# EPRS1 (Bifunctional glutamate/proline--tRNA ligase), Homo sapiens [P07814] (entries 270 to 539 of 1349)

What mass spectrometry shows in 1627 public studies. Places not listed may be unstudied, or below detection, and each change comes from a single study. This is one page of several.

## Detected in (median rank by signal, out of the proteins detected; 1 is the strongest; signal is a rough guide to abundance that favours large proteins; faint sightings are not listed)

  iPSC-derived cardiac cells  no. 260 of 6800 (1 study)
  ovarian tumor  no. 280 of 7300 (3 studies, 230 to 640)
  22Rv1 cells  no. 230 of 5100 (9 studies, middle half 76 to 320)
  bronchial epithelial cells (Homo sapiens with Severe acute respiratory syndrome coronavirus 2)  no. 240 of 5400 (1 study)
  kidney tubulointerstitium  no. 270 of 6800 (1 study)
  OSU-CLL cells  no. 95 of 840 (1 study)
  bone marrow plasma cells  no. 230 of 4900 (2 studies, 29 to 430)
  bronchial epithelial cells (Homo sapiens with Severe acute respiratory syndrome-related coronavirus)  no. 240 of 5400 (1 study)
  2102Ep cells  no. 190 of 3200 (1 study)
  meibomian gland carcinoma cells  no. 200 of 3800 (1 study)
  astrocytes (Homo sapiens with Severe acute respiratory syndrome coronavirus 2)  no. 250 of 5600 (1 study)
  HBEC3-KT cells  no. 220 of 4600 (1 study)
  ALL-SIL cells  no. 190 of 3300 (1 study)
  DKFZ-BT66 cells  no. 250 of 5700 (1 study)
  cancer-associated fibroblasts  no. 270 of 6700 (2 studies, 73 to 470)
  HPAF-II cells  no. 180 of 2700 (3 studies, 140 to 180)
  OMM2.3 cells  no. 200 of 3300 (1 study)
  451Lu cells  no. 210 of 4000 (1 study)
  H1792 cells  no. 180 of 2900 (1 study)
  SK-N-SH cells  no. 200 of 3300 (1 study)
  neuroblastoma cells  no. 180 of 2700 (2 studies, 88 to 270)
  pancreatic cancer cells  no. 270 of 6300 (3 studies, 260 to 410)
  organotypic epidermis  no. 280 of 6700 (1 study)
  dental pulp stem cells  no. 230 of 4400 (1 study)
  HPNE cells  no. 250 of 4900 (1 study)
  myoblasts (Homo sapiens with Zika virus)  no. 200 of 3300 (1 study)
  stem cell-derived cardiomyocyte aggregates  no. 220 of 4000 (1 study)
  T-REx-293 cells  no. 300 of 7100 (2 studies, 130 to 460)
  hepatic stellate cells  no. 280 of 6400 (1 study)
  iPSC-derived myoblasts  no. 270 of 5700 (1 study)
  K562 cells  no. 270 of 5800 (23 studies, middle half 100 to 410)
  GAMG cells  no. 300 of 7000 (2 studies, 290 to 310)
  peripheral blood leukocytes  no. 230 of 4100 (1 study)
  SU.86.86 cells  no. 320 of 7900 (1 study)
  NCI-H1650 cells  no. 210 of 3300 (1 study)
  SiHa cells (Homo sapiens with Human papillomavirus type 16)  no. 230 of 3900 (1 study)
  BT12 cells  no. 180 of 2400 (1 study)
  cartilage chondrocytes  no. 200 of 3100 (1 study)
  astrocytes (Homo sapiens with Human immunodeficiency virus 1 with Severe acute respiratory syndrome coronavirus 2)  no. 270 of 5600 (1 study)
  trophectoderm-like cells  no. 340 of 8600 (1 study)
  HPB-ALL cells  no. 210 of 3200 (1 study)
  T-ALL cells  no. 260 of 4800 (2 studies, 160 to 350)
  HT-1080 cells  no. 260 of 5000 (5 studies, 74 to 880)
  RCC4 cells  no. 300 of 6300 (1 study)
  OV81.2 cells  no. 320 of 7200 (1 study)
  Calu-3 cells (Homo sapiens with Severe acute respiratory syndrome coronavirus 2)  no. 320 of 7400 (4 studies, 44 to 720)
  bone marrow-derived mesenchymal stromal cells  no. 96 of 650 (1 study)
  NCI-H1975 cells  no. 280 of 5500 (2 studies, 96 to 460)
  melanoma  no. 320 of 7300 (3 studies, 280 to 1200)
  peripheral blood mononuclear cells  no. 290 of 5900 (5 studies, 160 to 1800)
  MCF7-TR cells  no. 140 of 1300 (1 study)
  Mast97 cells  no. 350 of 8700 (1 study)
  myoblasts  no. 200 of 2700 (2 studies, 190 to 200)
  coronary artery smooth muscle cells  no. 230 of 3600 (2 studies, 220 to 240)
  HPAC cells  no. 190 of 2400 (3 studies, 160 to 200)
  3D bone model  no. 220 of 3300 (1 study)
  NB1 cells  no. 360 of 8300 (2 studies, 57 to 650)
  CHLA-266 cells  no. 210 of 2700 (1 study)
  H1688 cells  no. 190 of 2200 (1 study)
  activated CD4+ T cells  no. 240 of 3400 (1 study)
  ACH-3P cells  no. 210 of 2600 (1 study)
  ovarian carcinoma  no. 270 of 4400 (1 study)
  HSB-2 cells  no. 230 of 3300 (1 study)
  Calu-3 cells  no. 350 of 7400 (2 studies, 200 to 500)
  neural stem cell spheroids  no. 210 of 2600 (1 study)
  pancreatic islets  no. 280 of 4700 (3 studies, 180 to 680)
  AML blasts  no. 310 of 5800 (2 studies, 240 to 380)
  memory T cells  no. 310 of 5500 (1 study)
  naive T cells  no. 300 of 5400 (1 study)
  Capan-2 cells  no. 200 of 2400 (3 studies, 170 to 220)
  proximal tubular epithelial cells  no. 330 of 6400 (1 study)
  MRC-5 cells  no. 250 of 3500 (3 studies, 73 to 340)
  NCI-H660 cells  no. 410 of 9500 (1 study)
  pancreatic cancer cell lines  no. 250 of 3500 (1 study)
  KCNR cells  no. 400 of 8700 (1 study)
  HEK293 cells  no. 310 of 5400 (53 studies, middle half 140 to 510)
  T47D cells  no. 280 of 4300 (8 studies, middle half 69 to 480)
  podocytes  no. 220 of 2700 (2 studies)
  HFF-1 cells (Homo sapiens with Human betaherpesvirus 5)  no. 310 of 5100 (1 study)
  skin fibroblasts  no. 270 of 3900 (10 studies, middle half 180 to 460)
  SUM159PT cells  no. 320 of 5600 (6 studies, 47 to 610)
  UMRC-2 cells  no. 210 of 2400 (1 study)
  nasal epithelium ALI culture  no. 280 of 4300 (1 study)
  Ishikawa cells  no. 320 of 5400 (2 studies, 77 to 560)
  bronchial epithelial cells  no. 260 of 3700 (3 studies, 240 to 280)
  foreskin fibroblasts  no. 240 of 3000 (3 studies, 69 to 540)
  dermal microvascular endothelial cells  no. 360 of 6700 (2 studies, 82 to 630)
  iris  no. 230 of 2800 (1 study)
  trophoblast stem cells  no. 320 of 5200 (2 studies, 100 to 530)
  CFPAC-1 cells  no. 210 of 2200 (2 studies, 180 to 230)
  CD34+ bone marrow cells  no. 280 of 4100 (1 study)
  ChiPS4 cells  no. 280 of 3900 (1 study)
  Caco-2 cells  no. 300 of 4500 (7 studies, 100 to 780)
  Panc-1 cells  no. 330 of 5600 (8 studies, middle half 140 to 480)
  peripheral blood leukemia cells  no. 340 of 5600 (3 studies, 310 to 440)
  MKN cells  no. 210 of 2200 (1 study)
  A1847 cells  no. 300 of 4400 (1 study)
  BT-474 cells  no. 340 of 5800 (4 studies, 140 to 850)
  H292 cells  no. 180 of 1700 (1 study)
  MCF10A cells  no. 260 of 3400 (11 studies, middle half 120 to 420)
  AMO-1 cells  no. 280 of 3900 (2 studies, 89 to 480)
  lentoid bodies  no. 420 of 8700 (1 study)
  MAST109 cells  no. 420 of 8700 (1 study)
  kidney cortex  no. 310 of 4600 (2 studies, 180 to 450)
  pancreas  no. 270 of 3600 (6 studies, 190 to 780)
  MDA-MB-231 cells  no. 300 of 4100 (40 studies, middle half 110 to 450)
  bone marrow stromal cells  no. 250 of 2800 (2 studies, 200 to 290)
  breast cell lines  no. 220 of 2300 (1 study)
  WI-38 cells  no. 240 of 2500 (1 study)
  H1944 cells  no. 240 of 2700 (1 study)
  RPTEC/TERT1 cells  no. 270 of 3300 (2 studies, 220 to 320)
  honeycomb cyst airway  no. 280 of 3500 (1 study)
  Ramos cells  no. 320 of 4500 (5 studies, 97 to 350)
  SH-SY5Y cells  no. 400 of 7100 (16 studies, middle half 150 to 520)
  Flp-In 293 cells  no. 410 of 7700 (1 study)
  SQ20B cells  no. 270 of 3200 (1 study)
  JHOC-5 cells  no. 390 of 6900 (2 studies, 300 to 490)
  A2780 cells  no. 370 of 6100 (4 studies, 220 to 420)
  nasal epithelium ALI culture (Homo sapiens with Severe acute respiratory syndrome coronavirus 2)  no. 310 of 4300 (1 study)
  low-density neutrophils  no. 270 of 3200 (1 study)
  SK-OV-3 cells  no. 310 of 4400 (4 studies, 190 to 740)
  Caki-2 cells  no. 220 of 2100 (2 studies, 180 to 260)
  ARPE-19 cells  no. 390 of 6600 (2 studies, 180 to 600)
  skeletal muscle myotubes  no. 280 of 3400 (2 studies, 28 to 540)
  SW620 cells  no. 350 of 5000 (6 studies, 63 to 650)
  OVSAHO cells  no. 350 of 5000 (1 study)
  HEK293T cells (Homo sapiens with Human immunodeficiency virus 1)  no. 140 of 800 (1 study)
  prostate cancer cells  no. 330 of 4500 (4 studies, 200 to 630)
  lymphoma cell lines  no. 470 of 9100 (1 study)
  Huh1 cells  no. 380 of 5900 (2 studies, 62 to 700)
  paraganglioma  no. 290 of 3500 (1 study)
  HEK293T cells (Homo sapiens with Severe acute respiratory syndrome coronavirus 2)  no. 360 of 5200 (1 study)
  limbal epithelial stem cells  no. 320 of 4100 (1 study)
  induced regulatory T cells  no. 300 of 3500 (1 study)
  BT40 cells  no. 340 of 4600 (1 study)
  trophectoderm stem cells  no. 280 of 3000 (1 study)
  colon mucosa  no. 310 of 3700 (4 studies, 260 to 330)
  H460 cells  no. 360 of 4800 (2 studies, 280 to 430)
  Caki-1 cells  no. 240 of 2200 (3 studies, 130 to 660)
  skin-derived mast cells  no. 330 of 4100 (1 study)
  LUHMES cells  no. 360 of 4700 (2 studies, 68 to 640)
  BT-20 cells  no. 400 of 6000 (2 studies, 84 to 720)
  A431/CCKBR cells  no. 310 of 3500 (1 study)
  midbrain organoids  no. 340 of 4400 (2 studies, 170 to 520)
  H226 cells  no. 290 of 3100 (1 study)
  RPE1 cells  no. 290 of 3000 (5 studies, 170 to 730)
  colon cancer cells  no. 420 of 6100 (1 study)
  Huh7 cells  no. 430 of 6500 (14 studies, middle half 140 to 770)
  fibroblasts  no. 410 of 5700 (6 studies, 77 to 840)
  HMy2.C1R cells  no. 470 of 7700 (1 study)
  HaCaT cells  no. 270 of 2500 (9 studies, middle half 180 to 430)
  HFE cells  no. 220 of 1700 (1 study)
  patient-derived tumoroids  no. 440 of 6600 (1 study)
  HepG2 cells  no. 430 of 6000 (20 studies, middle half 170 to 750)
  OPM-2 cells  no. 500 of 8100 (1 study)
  cortical organoids  no. 380 of 4800 (5 studies, 120 to 620)
  U-87 MG cells  no. 400 of 5200 (4 studies, 150 to 1100)
  Burkitt lymphoma tumor  no. 390 of 4900 (1 study)
  NCI-H292 cells  no. 250 of 2000 (1 study)
  premotor cortex  no. 340 of 3700 (1 study)
  OV231 cells  no. 480 of 7200 (1 study)
  HEK293 Flp-In cells  no. 520 of 8400 (1 study)
  143B cells  no. 380 of 4500 (1 study)
  lung tumor  no. 390 of 4700 (5 studies, 69 to 1200)
  VCaP cells  no. 450 of 6300 (2 studies, 160 to 730)
  Jurkat cells  no. 430 of 5600 (19 studies, middle half 170 to 610)
  exocrine pancreas parenchyma  no. 280 of 2500 (1 study)
  metastatic pancreatic ductal adenocarcinoma tumor  no. 480 of 7000 (1 study)
  AC16 cells  no. 460 of 6500 (2 studies, 330 to 590)
  olfactory neuroepithelial cells  no. 310 of 2900 (1 study)
  NCI-H2030 cells  no. 430 of 5600 (2 studies, 370 to 480)
  iPSC-derived cardioids  no. 390 of 4600 (1 study)
  bone marrow mesenchymal stromal cells  no. 400 of 4800 (2 studies, 130 to 670)
  HT-29 cells  no. 490 of 7100 (6 studies, 69 to 1000)
  KM12C cells  no. 480 of 6800 (1 study)
  AML cells  no. 440 of 5800 (4 studies, 26 to 1200)
  MV4-11 cells  no. 460 of 6300 (6 studies, 83 to 740)
  breast tumor  no. 350 of 3700 (8 studies, middle half 250 to 530)
  gastric tumor tissue  no. 220 of 1500 (1 study)
  glioma stem cells  no. 490 of 7000 (3 studies, 440 to 890)
  ileum  no. 350 of 3500 (1 study)
  MO3.13 cells  no. 250 of 1800 (4 studies, 200 to 1200)
  MOLM-13 cells  no. 410 of 4800 (4 studies, 120 to 630)
  pancreatic tumor epithelium  no. 340 of 3200 (1 study)
  KM12SM cells  no. 490 of 6700 (1 study)
  right atrium  no. 430 of 5200 (2 studies, 260 to 610)
  LP-1 cells  no. 540 of 8100 (1 study)
  HCC38 cells  no. 190 of 960 (1 study)
  HCA2 fibroblasts  no. 270 of 2000 (1 study)
  DU145 cells  no. 480 of 6200 (2 studies, 460 to 500)
  aortic endothelial cells  no. 480 of 6100 (2 studies, 300 to 660)
  OE33 cells  no. 410 of 4600 (2 studies, 330 to 490)
  HAP1 cells  no. 510 of 7000 (12 studies, middle half 75 to 620)
  SW1463 cells  no. 570 of 8600 (1 study)
  EA.hy926 cells  no. 540 of 7900 (2 studies, 440 to 640)
  medulloblastoma  no. 540 of 7700 (2 studies, 320 to 760)
  pelvis bone marrow  no. 460 of 5500 (1 study)
  placenta  no. 250 of 1600 (1 study)
  MCF7 cells  no. 400 of 4100 (38 studies, middle half 200 to 560)
  HFF cells infected with parasites (Toxoplasma gondii with Homo sapiens)  no. 390 of 4000 (1 study)
  HD-MB03 cells  no. 410 of 4300 (2 studies, 390 to 420)
  imBMEP-A cells  no. 370 of 3500 (1 study)
  HEK293T cells (Homo sapiens with Human immunodeficiency virus 2)  no. 180 of 820 (1 study)
  exocrine pancreas  no. 480 of 5800 (2 studies, 460 to 500)
  epithelial cells  no. 340 of 2900 (1 study)
  iPSC-derived astrocytes  no. 520 of 6800 (4 studies, 410 to 2200)
  HSMM-C3 cells  no. 410 of 4100 (1 study)
  endometrial organoids  no. 210 of 1100 (1 study)
  IGROV1 cells  no. 460 of 5200 (1 study)
  DAOY cells  no. 490 of 5900 (2 studies, 360 to 630)
  Merkel cell carcinoma xenograft tumor (Homo sapiens with Mus musculus)  no. 660 of 11000 (1 study)
  cerebral organoids  no. 480 of 5700 (8 studies, middle half 280 to 720)
  SW480 cells  no. 510 of 6500 (9 studies, middle half 210 to 570)
  mature monocyte-derived dendritic cells (Homo sapiens with human herpesvirus 1)  no. 390 of 3800 (1 study)
  pluripotent stem cell-derived neurons  no. 410 of 4100 (1 study)
  choroid plexus organoids  no. 510 of 6300 (1 study)
  cholangiocytes  no. 560 of 7500 (1 study)
  NCI-H23 cells  no. 480 of 5400 (2 studies, 320 to 630)
  RD cells  no. 570 of 7700 (2 studies, 320 to 820)
  SaOS-2 cells  no. 470 of 5400 (2 studies, 97 to 850)
  SK-BR-3 cells  no. 480 of 5600 (3 studies, 60 to 890)
  CD3+ T cells  no. 360 of 3100 (1 study)
  SK-N-BE(2)-C cells  no. 450 of 4700 (1 study)
  vertebra bone marrow  no. 480 of 5400 (1 study)
  SK-HEP-1 cells  no. 390 of 3600 (1 study)
  H441 cells  no. 570 of 7600 (3 studies, 540 to 640)
  SUIT-2.028 cells  no. 270 of 1700 (1 study)
  peripheral blood AML blasts  no. 490 of 5500 (1 study)
  MelJuSo cells  no. 470 of 5000 (2 studies, 120 to 810)
  aortic smooth muscle cells  no. 480 of 5300 (1 study)
  BE(2)-C cells  no. 490 of 5400 (2 studies, 380 to 600)
  Huh7 xenograft tumor (Homo sapiens with Mus musculus)  no. 440 of 4400 (1 study)
  dermal fibroblasts  no. 490 of 5300 (10 studies, middle half 290 to 560)
  RH36 cells  no. 430 of 4300 (1 study)
  keratinocytes  no. 430 of 4100 (6 studies, 65 to 750)
  induced neurons  no. 510 of 5900 (5 studies, 230 to 670)
  BLM cells  no. 590 of 7700 (1 study)
  HUVEC  no. 520 of 6000 (7 studies, 110 to 880)
  bone marrow mesenchymal progenitor cells  no. 400 of 3500 (1 study)
  SK-MEL-147 cells  no. 600 of 8000 (1 study)
  LX-2 cells  no. 580 of 7300 (2 studies, 460 to 710)
  liver microtissues  no. 250 of 1300 (1 study)
  endometrium  no. 430 of 4000 (1 study)
  CD4+ T cells  no. 500 of 5200 (4 studies, 290 to 960)
  hCMEC/D3 cells  no. 510 of 5500 (2 studies, 350 to 680)
  LPS141 cells  no. 560 of 6600 (1 study)
  A431 cells  no. 540 of 6200 (4 studies, 500 to 580)
  KM12 cells  no. 510 of 5500 (2 studies, 90 to 940)
  bone marrow leukemic blasts  no. 320 of 2200 (1 study)
  endothelial cells  no. 360 of 2700 (2 studies, 26 to 690)
  coronary artery endothelial cells  no. 440 of 3900 (4 studies, 120 to 1200)
  BeWo b30 cells  no. 440 of 4000 (1 study)
  AGS cells  no. 510 of 5300 (3 studies, 450 to 540)
  786-O cells  no. 310 of 1900 (2 studies, 180 to 430)
  neural stem cells  no. 650 of 8400 (2 studies, 600 to 700)
  conventional CD4+ T cells  no. 390 of 3000 (1 study)
  HFF-1 cells  no. 490 of 4700 (4 studies, 260 to 820)
  lens  no. 220 of 980 (1 study)
  monocyte-derived dendritic cells  no. 330 of 2100 (1 study)
  NIH:OVCAR-3 cells  no. 500 of 4900 (1 study)
  iPSC-derived cardiomyocytes  no. 490 of 4600 (8 studies, middle half 280 to 650)
  thymus  no. 400 of 3100 (1 study)
  H1975 cells  no. 400 of 3000 (1 study)
  HGEK-16 gingival keratinocytes  no. 400 of 3100 (1 study)
  transplanted colon organoids  no. 500 of 4700 (1 study)
  pluripotent stem cells  no. 550 of 5600 (1 study)
  regulatory T cells  no. 410 of 3100 (1 study)
  N/TERT-1 keratinocytes  no. 610 of 6900 (1 study)
  SUP-T1 cells  no. 380 of 2700 (2 studies, 170 to 590)
  A375R cells  no. 550 of 5600 (1 study)